Title: Valeric acid

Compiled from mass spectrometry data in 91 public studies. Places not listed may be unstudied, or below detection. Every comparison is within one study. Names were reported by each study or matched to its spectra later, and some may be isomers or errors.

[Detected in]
  feces (Homo sapiens)	12 studies
  blood plasma (Homo sapiens)	11 studies
  feces (Mus musculus)	10 studies
  blood serum (Mus musculus)	9 studies
  blood serum (Homo sapiens)	6 studies
  cecal contents (Mus musculus)	6 studies
  liver (Mus musculus)	3 studies
  colon (Mus musculus)	3 studies
  feces (microbial community with Homo sapiens)	3 studies
  stool (Homo sapiens)	2 studies
  CD8+ T cells (Mus musculus)	2 studies
  cecum (Mus musculus)	2 studies
  feces (Rattus norvegicus)	2 studies
  feces (microbial community with Mus musculus)	2 studies
  liver (Danio rerio)	1 study
  cecum (Gallus gallus)	1 study
  colon (Homo sapiens)	1 study
  blood serum (Homo sapiens with Plasmodium falciparum)	1 study
  MCF7 cells (Homo sapiens)	1 study
  urine (Homo sapiens)	1 study
  amniotic fluid (Homo sapiens)	1 study
  esophageal mucosa (Homo sapiens)	1 study
  IMR-90 cells (Homo sapiens)	1 study
  red blood cells (Homo sapiens)	1 study
  clear cell renal cell carcinoma (Homo sapiens)	1 study
  kidney (Homo sapiens)	1 study
  lymphoblastoid cell lines (Homo sapiens)	1 study
  iPSC-derived forebrain excitatory neurons (Homo sapiens)	1 study
  cecal contents (Mesocricetus auratus)	1 study
  intestine (Mus musculus)	1 study
  blood plasma (Mus musculus)	1 study
  stool (Mus musculus)	1 study
  feces (Mus musculus with Bacteroides acidifaciens)	1 study
  feces (Mus musculus with Clostridia)	1 study
  feces (Mus musculus with Escherichia coli)	1 study
  brain (Mus musculus)	1 study
  lung (Mus musculus)	1 study
  skeletal muscle (tibialis anterior) (Mus musculus)	1 study
  skeletal muscle (upper arm) (Mus musculus)	1 study
  cecum (Mus musculus with Escherichia coli)	1 study
  hypothalamus neurons (Mus musculus)	1 study
  kidney (Mus musculus)	1 study
  peripheral blood mononuclear cells (Mus musculus)	1 study
  spleen macrophages (Mus musculus)	1 study
  liver macrophages (Mus musculus)	1 study
  colon contents (Mus musculus)	1 study
  colon mucosa (Mus musculus)	1 study
  quadriceps muscle (Mus musculus)	1 study
  bone marrow-derived macrophages (Mus musculus)	1 study
  feces (Mus musculus with Limosilactobacillus reuteri)	1 study
  spleen (Mus musculus)	1 study
  rumen fluid (Ovis aries)	1 study
  blood plasma (Rattus norvegicus)	1 study
  cultured cells (Toxoplasma gondii)	1 study
  gut (microbial community with Mus musculus)	1 study
  cecal contents (microbial community with Mus musculus)	1 study

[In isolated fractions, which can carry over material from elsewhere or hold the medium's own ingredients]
  culture medium (Homo sapiens)	1 study

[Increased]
  cecal content of cefoperazone-treated adult C57BL/6 mice | 30 h after C. difficile challenge vs before challenge | 2.4× (n=7)
  colon of mice | 11 Gy irradiation vs not irradiated, both after saline infusion | 12× (n=4)
  luminal contents of the distal small intestine of C57BL/6 mice | amoxicillin vs vehicle | 3.3× (n=6)
  esophageal mucosa tissue from people | early-stage ESCC vs normal mucosa | 1.7× (n=16)
  human feces | new-onset rheumatoid arthritis vs healthy controls | 1.9× (n=16)
  human feces | after vs before fecal microbiota transplantation | 2.7× (n=6)
  human feces | healthy donors vs recipients with recurrent C. difficile infection before transplantation | 2.3× (n=5)
  fecal pellets of mice | SCFA diet vs control diet | 25× (n=3)

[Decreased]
  blood plasma of untrained adult men in the sprint-interval exercise arm | 3 h after sprint-interval exercise vs before exercise | 1.7× (n=10)
  serum of adults | type 2 diabetes mellitus vs healthy control | 2× (n=100)
  blood serum of adult women | epithelial ovarian cancer vs healthy | 1.6× (n=20)
  cecal content of C57BL/6 mice | cefoperazone treatment vs no antibiotic, both uninfected | 9.3× (n=3)
  cecal content of C57BL/6 mice | C. difficile 630 infection vs mock infection, both after cefoperazone | 4.8× (n=5)
  cecal content of C57BL/6 mice | C. difficile VPI 10463 infection vs mock infection, both after cefoperazone | 4.6× (n=5)
  cecal contents of C57BL/6 mice | DSS colitis (1.5% DSS for 5 days) vs control | quantified only in Control (n=5)
  cecal contents of mice | 36 °C vs 22 °C ambient temperature for 7 days | 1.5× (n=10)
  luminal contents of the cecum of C57BL/6 mice | amoxicillin vs vehicle | 42× (n=6)
  cecal contents of specific-pathogen-free female BALB/c mice | fiber-rich diet vs fiber-free diet | 2.8× (n=4)
  feces of mice | germ-free vs conventionally raised, both given water | 29× (n=4)
  feces of mice | germ-free vs conventionally raised, both given CMC | 120× (n=4)
  feces of mice | germ-free vs conventionally raised, both given P80 | 47× (n=4)
  feces of female C57BL/6J mice bearing subcutaneous tumors | high-cellulose purified diet with 8% inulin vs low-fiber purified diet, both with anti-PD-1 | 1.8× (n=6)
  intestine of adult mice | allogeneic bone marrow transplant vs naive | 2.2× (n=4)